Red blood cell metabolites of mice irradiated with 10 Gy versus unirradiated mice

Saline-infused mice received 10 Gy of total-body gamma radiation from a cesium-137 source in two fractions three hours apart. Red blood cells were collected four days later and compared with those of unirradiated saline-infused mice. Lethal-range doses like this wipe out the blood-forming cells of the marrow.

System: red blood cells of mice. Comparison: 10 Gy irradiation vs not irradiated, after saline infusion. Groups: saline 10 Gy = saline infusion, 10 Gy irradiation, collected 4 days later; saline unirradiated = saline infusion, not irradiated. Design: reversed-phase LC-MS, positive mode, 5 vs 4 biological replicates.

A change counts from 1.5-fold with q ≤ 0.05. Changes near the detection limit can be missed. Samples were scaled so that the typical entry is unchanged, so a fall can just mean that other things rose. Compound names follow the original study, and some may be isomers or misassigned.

Of 98 compounds compared, 8 were higher and 18 lower in “saline 10 Gy” than in “saline unirradiated”.

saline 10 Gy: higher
molecule	fold change	q
Indoxyl	4-fold	0.0008
Pyridoxamine 5'-phosphate	2.7-fold	0.01
N-Methylethanolamine phosphate	2.4-fold	0.02
Allantoic acid	2.3-fold	0.004
Cystine	2.3-fold	0.009
Pantetheine	2.1-fold	0.04
Phosphate	1.9-fold	0.01
Kynurenine	1.9-fold	0.009

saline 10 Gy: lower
metabolite	fold change	q
Spermidine	12-fold	9e-08
CAR 8:0	5.9-fold	3e-05
CAR 10:1	5.5-fold	0.004
Spermine	3.9-fold	3e-05
CAR 8:1	3.2-fold	0.004
Putrescine	3.1-fold	0.004
CAR 20:4	2.3-fold	0.009
CAR 14:0	2.2-fold	0.003
CoA 18:2	2.2-fold	0.004
CAR 16:1	2.1-fold	0.02
CAR 6:0	2-fold	0.004
CAR 12:0	2-fold	0.01
CAR 16:0	1.7-fold	0.02
CAR 4:0;OH	1.7-fold	0.01
Acetylcholine	1.7-fold	0.004
CAR 18:1	1.6-fold	0.03
CAR 3:0	1.5-fold	0.01
cAMP	1.5-fold	0.02

Spermidine, spermine and putrescine fall alongside a broad set of acylcarnitines, while kynurenine, indoxyl and cystine rise. Kynurenine is the first stable product of tryptophan breakdown, and indoxyl derives from gut bacterial indole. Some of the polyamine loss may reflect a depletion of young red cells rather than changes within each cell.